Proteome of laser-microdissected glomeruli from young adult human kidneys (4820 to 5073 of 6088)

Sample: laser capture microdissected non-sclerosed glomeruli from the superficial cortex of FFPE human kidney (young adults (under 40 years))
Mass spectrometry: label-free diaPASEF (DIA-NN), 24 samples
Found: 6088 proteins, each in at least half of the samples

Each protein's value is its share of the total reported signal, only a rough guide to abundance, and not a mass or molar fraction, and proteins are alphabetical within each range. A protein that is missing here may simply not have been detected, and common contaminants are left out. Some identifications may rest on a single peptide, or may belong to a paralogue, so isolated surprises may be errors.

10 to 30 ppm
Angio-associated migratory cell protein (AAMP)
ATP-binding cassette sub-family D member 1 (ABCD1)
Acyl-CoA-binding domain-containing protein 6 (ACBD6)
Adhesion G protein-coupled receptor A2 (ADGRA2)
Adhesion G-protein coupled receptor G1 (ADGRG1)
Adhesion G protein-coupled receptor L2 (ADGRL2)
Aftiphilin (AFTPH)
A-kinase anchor protein 13 (AKAP13)
A-kinase anchor protein 8 (AKAP8)
Angiomotin (AMOT)
Amphiphysin (AMPH)
Anaphase-promoting complex subunit 4 (ANAPC4)
Ankyrin repeat and LEM domain-containing protein 2 (ANKLE2)
Anthrax toxin receptor 2 (ANTXR2)
Amyloid beta precursor like protein 2 (APLP2)
Rho GTPase-activating protein 21 (ARHGAP21)
ADP-ribosylation factor-like protein 2-binding protein (ARL2BP)
Armadillo repeat-containing protein 6 (ARMC6)
Set1/Ash2 histone methyltransferase complex subunit ASH2 (ASH2L)
ATPase family AAA domain-containing protein 3B (ATAD3B)
Arginyl-tRNA--protein transferase 1 (ATE1)
Autophagy-related protein 16-1 (ATG16L1)
V-type proton ATPase 116 kDa subunit a 4 (ATP6V0A4)
Beta-1,4-galactosyltransferase 5 (B4GALT5)
B-cell receptor-associated protein 29 (BCAP29)
Polycomb complex protein BMI-1 (BMI1)
BCL2/adenovirus E1B 19 kDa protein-interacting protein 3-like (BNIP3L)
Protein Njmu-R1 (C17orf75)
Complement C1q subcomponent subunit A (C1QA)
Complement C1r subcomponent-like protein (C1RL)
Calcium/calmodulin-dependent protein kinase kinase 2 (CAMKK2)
Cerebral cavernous malformations 2 protein (CCM2)
Cell division cycle protein 16 homolog (CDC16)
Cell division cycle protein 23 homolog (CDC23)
Cell division cycle protein 27 homolog (CDC27)
Pre-mRNA-processing factor 17 (CDC40)
Cyclin-dependent kinase 18 (CDK18)
Centrin-2 (CETN2)
Cilia- and flagella-associated protein 410 (CFAP410)
Chromosome alignment-maintaining phosphoprotein 1 (CHAMP1)
Small ribosomal subunit protein mS37 (CHCHD1)
Claudin-11 (CLDN11)
CKLF-like MARVEL transmembrane domain-containing protein 7 (CMTM7)
CCR4-NOT transcription complex subunit 2 (CNOT2)
Conserved oligomeric Golgi complex subunit 1 (COG1)
COMM domain-containing protein 6 (COMMD6)
CREB-binding protein (CREBBP)
Cortactin-binding protein 2 (CTTNBP2)
Cullin-4A (CUL4A)
Cytochrome b-245 light chain (CYBA)
Doublecortin domain-containing protein 2 (DCDC2)
DCN1-like protein 1 (DCUN1D1)
Triacylglycerol hydrolase DDHD2 (DDHD2)
ATP-dependent RNA helicase DDX39A (DDX39A)
ATP-dependent RNA helicase DDX3Y (DDX3Y)
DENN domain-containing protein 1A (DENND1A)
DENN domain-containing protein 3 (DENND3)
Dermokine (DMKN)
DnaJ homolog subfamily B member 12 (DNAJB12)
Mitochondrial import inner membrane translocase subunit TIM14 (DNAJC19)
DnaJ homolog subfamily C member 21 (DNAJC21)
DnaJ homolog subfamily C member 7 (DNAJC7)
DNL-type zinc finger protein (DNLZ)
DNA (cytosine-5)-methyltransferase 1 (DNMT1)
Dipeptidyl peptidase 9 (DPP9)
Segment polarity protein dishevelled homolog DVL-1 (DVL1)
Endothelin-converting enzyme 1 (ECE1)
Epidermal growth factor-like protein 7 (EGFL7)
Ribosomal RNA small subunit methyltransferase NEP1 (EMG1)
Endonuclease G, mitochondrial (ENDOG)
EGF domain-specific O-linked N-acetylglucosamine transferase (EOGT)
Epiplakin (EPPK1)
Endoplasmic reticulum lectin 1 (ERLEC1)
Exonuclease 3'-5' domain-containing protein 2 (EXD2)
Exocyst complex component 6 (EXOC6)
Exosome complex component RRP46 (EXOSC5)
Exophilin-5 (EXPH5)
Coagulation factor X (F10)
Coagulation factor XI (F11)
Tissue factor (F3)
Constitutive coactivator of peroxisome proliferator-activated receptor gamma (FAM120B)
Protein FAM89A (FAM89A)
Protein FAM98C (FAM98C)
F-box only protein 3 (FBXO3)
F-BAR and double SH3 domains protein 2 (FCHSD2)
Ferredoxin-2, mitochondrial (FDX2)
pre-rRNA 2'-O-ribose RNA methyltransferase FTSJ3 (FTSJ3)
Galactocerebrosidase (GALC)
Guanylate-binding protein 4 (GBP4)
Ganglioside-induced differentiation-associated protein 2 (GDAP2)
GTP-binding protein GEM (GEM)
Glutathione hydrolase 7 (GGT7)
GMP reductase 1 (GMPR)
Guanine nucleotide-binding protein subunit alpha-14 (GNA14)
Guanine nucleotide-binding protein-like 3 (GNL3)
Golgi phosphoprotein 3-like (GOLPH3L)
Glypican-4 (GPC4)
G-patch domain and KOW motifs-containing protein (GPKOW)
General transcription factor 3C polypeptide 4 (GTF3C4)
Hemoglobin subunit epsilon (HBE1)
Holocytochrome c-type synthase (HCCS)
Histone PARylation factor 1 (HPF1)
BLOC-2 complex member HPS6 (HPS6)
Iron-sulfur cluster co-chaperone protein HscB (HSCB)
Putative endoplasmin-like protein (HSP90B2P)
Heat shock 70 kDa protein 13 (HSPA13)
Immediate early response 3-interacting protein 1 (IER3IP1)
Insulin-like growth factor-binding protein 6 (IGFBP6)
Immunoglobulin heavy variable 3-64D (IGHV3-64D)
Immunoglobulin lambda variable 2-11 (IGLV2-11)
Inositol polyphosphate 5-phosphatase K (INPP5K)
Integrator complex subunit 10 (INTS10)
Iron-sulfur cluster assembly enzyme ISCU (ISCU)
Junctional adhesion molecule B (JAM2)
Protein JTB (JTB)
Kynureninase (KYNU)
La-related protein 4B (LARP4B)
Galectin-9 (LGALS9)
LHFPL tetraspan subfamily member 6 protein (LHFPL6)
DNA ligase 4 (LIG4)
Protein lin-7 homolog A (LIN7A)
Volume-regulated anion channel subunit LRRC8C (LRRC8C)
E3 ubiquitin-protein ligase LRSAM1 (LRSAM1)
Latent-transforming growth factor beta-binding protein 3 (LTBP3)
Dual specificity mitogen-activated protein kinase kinase 6 (MAP2K6)
Mitogen-activated protein kinase kinase kinase 20 (MAP3K20)
E3 ubiquitin-protein ligase MARCHF5 (MARCHF5)
Methyl-CpG-binding domain protein 1 (MBD1)
Malonyl-CoA-acyl carrier protein transacylase, mitochondrial (MCAT)
Methylmalonyl-CoA epimerase, mitochondrial (MCEE)
MyoD family inhibitor domain-containing protein (MDFIC)
Mediator of RNA polymerase II transcription subunit 18 (MED18)
Myocyte-specific enhancer factor 2C (MEF2C)
Menin (MEN1)
Mitofusin-1 (MFN1)
E3 ubiquitin-protein ligase MIB1 (MIB1)
Mesoderm induction early response protein 1 (MIER1)
MIF4G domain-containing protein (MIF4GD)
Ubiquitin carboxyl-terminal hydrolase MINDY-1 (MINDY1)
Multiple inositol polyphosphate phosphatase 1 (MINPP1)
Multiple myeloma tumor-associated protein 2 (MMTAG2)
Macrophage mannose receptor 1 (MRC1)
Large ribosomal subunit protein mL49 (MRPL49)
Large ribosomal subunit protein mL66 (MRPS18A)
Small ribosomal subunit protein mS40 (MRPS18B)
Small ribosomal subunit protein uS5m (MRPS5)
Small ribosomal subunit protein uS9m (MRPS9)
Methylenetetrahydrofolate reductase (NADPH) (MTHFR)
Methionine synthase (MTR)
Unconventional myosin-If (MYO1F)
Unconventional myosin-Va (MYO5A)
N-alpha-acetyltransferase 35, NatC auxiliary subunit (NAA35)
N-acyl-phosphatidylethanolamine-hydrolyzing phospholipase D (NAPEPLD)
Nuclear distribution protein nudE homolog 1 (NDE1)
Nicotinamide/nicotinic acid mononucleotide adenylyltransferase 3 (NMNAT3)
Nucleolar and coiled-body phosphoprotein 1 (NOLC1)
Neurogenic locus notch homolog protein 1 (NOTCH1)
RNA cytosine C(5)-methyltransferase NSUN2 (NSUN2)
NEDD8 ultimate buster 1 (NUB1)
Nuclear pore membrane glycoprotein 210 (NUP210)
ADP-ribose glycohydrolase OARD1 (OARD1)
Protein OS-9 (OS9)
OTU domain-containing protein 4 (OTUD4)
Oxidation resistance protein 1 (OXR1)
3-oxoacyl-[acyl-carrier-protein] synthase, mitochondrial (OXSM)
Pericentrin (PCNT)
cGMP-dependent 3',5'-cyclic phosphodiesterase (PDE2A)
PDZ and LIM domain protein 3 (PDLIM3)
GPI-anchor transamidase (PIGK)
Type 1 phosphatidylinositol 4,5-bisphosphate 4-phosphatase (PIP4P1)
Plakophilin-2 (PKP2)
Pleiotropic regulator 1 (PLRG1)
Liprin-beta-2 (PPFIBP2)
Protein phosphatase 1 regulatory subunit 14A (PPP1R14A)
Serine/threonine-protein phosphatase 4 regulatory subunit 2 (PPP4R2)
Inactive tyrosine-protein kinase PRAG1 (PRAG1)
Prolyl endopeptidase-like (PREPL)
Perforin-1 (PRF1)
Peroxiredoxin-like 2A (PRXL2A)
Tyrosine-protein phosphatase non-receptor type 21 (PTPN21)
Receptor-type tyrosine-protein phosphatase F (PTPRF)
Guanine nucleotide exchange factor for Rab-3A (RAB3IL1)
Rap guanine nucleotide exchange factor 1 (RAPGEF1)
Rap guanine nucleotide exchange factor 4 (RAPGEF4)
Ras GTPase-activating protein 1 (RASA1)
Ras GTPase-activating protein 3 (RASA3)
Ras GTPase-activating protein nGAP (RASAL2)
RNA-binding protein 27 (RBM27)
RNA-binding motif, single-stranded-interacting protein 2 (RBMS2)
Regulator of G-protein signaling 10 (RGS10)
Blood group Rh(CE) polypeptide (RHCE)
Regulator of microtubule dynamics protein 2 (RMDN2)
E3 ubiquitin-protein ligase RNF25 (RNF25)
Small ribosomal subunit protein eS24 (RPS24)
Ribosomal protein S6 kinase alpha-4 (RPS6KA4)
Sterile alpha motif domain-containing protein 1 (SAMD1)
SAP30-binding protein (SAP30BP)
Glia-derived nexin (SERPINE2)
Vesicle transport protein SFT2C (SFT2D3)
Sphingosine-1-phosphate phosphatase 1 (SGPP1)
Protein shisa-2 homolog (SHISA2)
Single Ig IL-1-related receptor (SIGIRR)
Equilibrative nucleoside transporter 1 (SLC29A1)
Zinc transporter ZIP11 (SLC39A11)
Proton-associated sugar transporter A (SLC45A1)
Mothers against decapentaplegic homolog 1 (SMAD1)
SWI/SNF-related matrix-associated actin-dependent regulator of chromatin subfamily A member 1 (SMARCA1)
Histone-lysine N-methyltransferase SMYD3 (SMYD3)
U4/U6.U5 small nuclear ribonucleoprotein 27 kDa protein (SNRNP27)
Sorting nexin-7 (SNX7)
Beta-galactoside alpha-2,6-sialyltransferase 1 (ST6GAL1)
STE20-related kinase adapter protein alpha (STRADA)
Sulfotransferase 1A3 (SULT1A3)
SUN domain-containing protein 3 (SUN3)
Symplekin (SYMPK)
Transcription initiation factor TFIID subunit 7 (TAF7)
Transcription initiation factor TFIID subunit 9 (TAF9)
Tapasin-related protein (TAPBPL)
Threonine--tRNA ligase, mitochondrial (TARS2)
Protein TASOR (TASOR)
FAST kinase domain-containing protein 4 (TBRG4)
Ribosome quality control complex subunit TCF25 (TCF25)
Cytotoxic granule associated RNA binding protein TIA1 (TIA1)
Tight junction-associated protein 1 (TJAP1)
Bax inhibitor 1 (TMBIM6)
Torsin-1B (TOR1B)
Tumor protein p63-regulated gene 1-like protein (TPRG1L)
TNF receptor-associated factor 3 (TRAF3)
Tripartite motif-containing protein 26 (TRIM26)
Pseudouridylate synthase TRUB1 (TRUB1)
Tetratricopeptide repeat protein 9C (TTC9C)
Thioredoxin, mitochondrial (TXN2)
Ubiquitin-conjugating enzyme E2 G1 (UBE2G1)
Ubiquitin domain-containing protein UBFD1 (UBFD1)
Uridine-cytidine kinase-like 1 (UCKL1)
Harmonin (USH1C)
UV radiation resistance-associated gene protein (UVRAG)
Vacuolar protein sorting-associated protein 28 homolog (VPS28)
Syndetin (VPS50)
WD repeat and FYVE domain-containing protein 3 (WDFY3)
pre-mRNA 3' end processing protein WDR33 (WDR33)
GATOR2 complex protein WDR59 (WDR59)
Wilms tumor protein 1-interacting protein (WTIP)
Protein WWC2 (WWC2)
DNA repair protein XRCC4 (XRCC4)
Zinc finger CCCH domain-containing protein 4 (ZC3H4)
Palmitoyltransferase ZDHHC20 (ZDHHC20)
AN1-type zinc finger protein 2B (ZFAND2B)
E3 ubiquitin-protein ligase ZFP91 (ZFP91)
Zinc finger X-chromosomal protein (ZFX)
Zinc finger FYVE domain-containing protein 26 (ZFYVE26)
Zinc finger MIZ domain-containing protein 1 (ZMIZ1)
Zinc finger MYND domain-containing protein 11 (ZMYND11)
Zinc finger protein 428 (ZNF428)